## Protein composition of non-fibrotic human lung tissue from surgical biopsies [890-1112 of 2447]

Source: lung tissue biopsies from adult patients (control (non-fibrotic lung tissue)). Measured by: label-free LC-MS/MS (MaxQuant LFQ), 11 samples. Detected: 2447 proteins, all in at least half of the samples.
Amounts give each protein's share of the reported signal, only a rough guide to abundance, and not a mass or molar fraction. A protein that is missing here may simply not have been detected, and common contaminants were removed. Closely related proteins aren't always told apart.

- SARNP — 100 ppm
- CLTA — 100 ppm
- ATP5F1C — 100 ppm
- PSMB2 — 100 ppm
- PAFAH1B2 — 100 ppm
- PAPSS2 — 100 ppm
- CCN5 — 100 ppm
- VDAC3 — 100 ppm
- ITGB6 — 99 ppm
- NAPRT — 99 ppm
- PTPN6 — 99 ppm
- CD163 — 99 ppm
- CFI — 99 ppm
- SFTPC — 99 ppm
- PGM5 — 98 ppm
- GMFB — 98 ppm
- AEBP1 — 98 ppm
- IGHV3-7/IGHV3-21/IGHV3-48/… — 97 ppm
- UGDH — 97 ppm
- CYFIP1 — 97 ppm
- STAT3 — 96 ppm
- HNRNPH3 — 95 ppm
- ADK — 95 ppm
- HNRNPUL1 — 95 ppm
- RPL21 — 95 ppm
- CRYAB — 95 ppm
- HSDL2 — 94 ppm
- HSD17B11 — 94 ppm
- NDUFS1 — 94 ppm
- HNRNPA0 — 93 ppm
- RPS25 — 93 ppm
- AKR1C3 — 93 ppm
- CPNE3 — 93 ppm
- GSPT1 — 93 ppm
- CNBP — 93 ppm
- PSMA3 — 93 ppm
- GNG12 — 93 ppm
- PSMA2 — 92 ppm
- ENTPD1 — 92 ppm
- IFI16 — 92 ppm
- AIFM1 — 91 ppm
- VPS13C — 91 ppm
- GRN — 91 ppm
- RUVBL2 — 91 ppm
- ALDH7A1 — 91 ppm
- PSMD11 — 91 ppm
- SNRPD3 — 90 ppm
- PRDX4 — 90 ppm
- AGR3 — 90 ppm
- CDH13 — 90 ppm
- PSMC3 — 90 ppm
- ATP5PF — 89 ppm
- ALYREF — 89 ppm
- CA3 — 89 ppm
- SFTPB — 88 ppm
- PSMB8 — 88 ppm
- LIMA1 — 88 ppm
- SCRN1 — 88 ppm
- ENPEP — 88 ppm
- FDPS — 88 ppm
- MARCKS — 88 ppm
- PRPF19 — 88 ppm
- LRPPRC — 88 ppm
- BASP1 — 88 ppm
- RPL24 — 88 ppm
- TGFB1I1 — 88 ppm
- FERMT3 — 87 ppm
- RCN1 — 87 ppm
- GYG1 — 87 ppm
- EMD — 87 ppm
- RAB21 — 86 ppm
- MPRIP — 86 ppm
- GPD2 — 86 ppm
- PICALM — 85 ppm
- FNBP1 — 85 ppm
- RAB1A — 85 ppm
- SNX1 — 85 ppm
- MFAP2 — 85 ppm
- ATP1B1 — 85 ppm
- HSD17B12 — 85 ppm
- DDX3X — 85 ppm
- FKBP3 — 85 ppm
- TECR — 85 ppm
- ABI3BP — 85 ppm
- C1S — 85 ppm
- F9 — 84 ppm
- ALAD — 84 ppm
- UBE2L3 — 84 ppm
- HNMT — 84 ppm
- NAMPT — 84 ppm
- TRIM25 — 84 ppm
- EWSR1 — 84 ppm
- SFTPD — 83 ppm
- NEXN — 83 ppm
- RBP4 — 83 ppm
- NPNT — 83 ppm
- DLAT — 82 ppm
- PDHB — 82 ppm
- ESYT2 — 82 ppm
- C11orf54 — 82 ppm
- KARS1 — 82 ppm
- EML2 — 82 ppm
- BDH2 — 82 ppm
- RAB8A — 82 ppm
- GLIPR2 — 82 ppm
- ROCK2 — 82 ppm
- AP2M1 — 82 ppm
- ALDH6A1 — 81 ppm
- RAC2 — 81 ppm
- GRB2 — 81 ppm
- LUZP1 — 81 ppm
- CLEC14A — 81 ppm
- PHGDH — 81 ppm
- AGT — 80 ppm
- TWF2 — 80 ppm
- CNP — 80 ppm
- COL15A1 — 80 ppm
- ACAT2 — 80 ppm
- OLA1 — 80 ppm
- AFDN — 80 ppm
- CTSC — 80 ppm
- ERLIN2 — 80 ppm
- SF3A1 — 80 ppm
- SNAP23 — 79 ppm
- IGLV3-25/IGLV3-27 — 79 ppm
- EIF4G1 — 79 ppm
- HSPA12B — 79 ppm
- MPST — 79 ppm
- STMN1 — 78 ppm
- MTAP — 78 ppm
- ADD3 — 78 ppm
- ATOX1 — 78 ppm
- TPD52L2 — 77 ppm
- ERAP1 — 77 ppm
- AP1G1 — 77 ppm
- BAG3 — 77 ppm
- NME2/NME2P1 — 77 ppm
- ATL3 — 77 ppm
- OTUB1 — 77 ppm
- UBE2I — 77 ppm
- PTPRC — 77 ppm
- SEPTIN10 — 77 ppm
- EIF3I — 76 ppm
- HMGA1 — 76 ppm
- SNX5 — 76 ppm
- COL4A4 — 76 ppm
- ATP5MG — 76 ppm
- PSMF1 — 76 ppm
- SRSF2 — 76 ppm
- HNRNPDL — 76 ppm
- RPL27 — 76 ppm
- LRRC47 — 76 ppm
- PSME2 — 75 ppm
- SNRPD2 — 74 ppm
- DLST — 74 ppm
- SF3B2 — 74 ppm
- EPPK1 — 74 ppm
- MANF — 74 ppm
- SRP9 — 74 ppm
- HCFC1 — 74 ppm
- KANK3 — 74 ppm
- CMA1 — 74 ppm
- NOP56 — 74 ppm
- SEPTIN8 — 74 ppm
- CD47 — 73 ppm
- CD5L — 73 ppm
- NDUFS6 — 73 ppm
- SDHB — 73 ppm
- EPB41L3 — 73 ppm
- SYNE1 — 73 ppm
- RARS1 — 73 ppm
- MNDA — 73 ppm
- MZB1 — 72 ppm
- CD9 — 72 ppm
- LXN — 71 ppm
- EIF4A3 — 71 ppm
- SLK — 71 ppm
- GSTM2 — 71 ppm
- DHRS7 — 71 ppm
- IGKV3-15 — 71 ppm
- SF3B3 — 71 ppm
- SAA4 — 71 ppm
- CPNE1 — 70 ppm
- PSMC5 — 70 ppm
- ATP5F1D — 70 ppm
- TNS3 — 70 ppm
- LTBP1 — 70 ppm
- DDI2 — 70 ppm
- CFHR1 — 69 ppm
- NARS1 — 69 ppm
- TIMP3 — 69 ppm
- CLTB — 69 ppm
- ALCAM — 69 ppm
- PLP2 — 69 ppm
- AP1B1 — 69 ppm
- SUCLA2 — 68 ppm
- TSN — 68 ppm
- LRG1 — 68 ppm
- SERBP1 — 68 ppm
- RPL13A/RPL13AP3 — 68 ppm
- SF3B1 — 67 ppm
- FTH1 — 67 ppm
- SACM1L — 67 ppm
- TACSTD2 — 67 ppm
- KHDRBS1 — 67 ppm
- NCEH1 — 67 ppm
- AAMDC — 67 ppm
- C2 — 67 ppm
- DAZAP1 — 67 ppm
- PXN — 67 ppm
- RANBP1 — 66 ppm
- DAG1 — 66 ppm
- IVD — 66 ppm
- ARL6IP5 — 66 ppm
- EIF6 — 66 ppm
- APPL1 — 65 ppm
- F11R — 65 ppm
- PGLYRP2 — 65 ppm
- ARHGAP17 — 65 ppm
- RPS5 — 65 ppm
- TMED7 — 65 ppm
- PTGIS — 65 ppm
- CIRBP — 65 ppm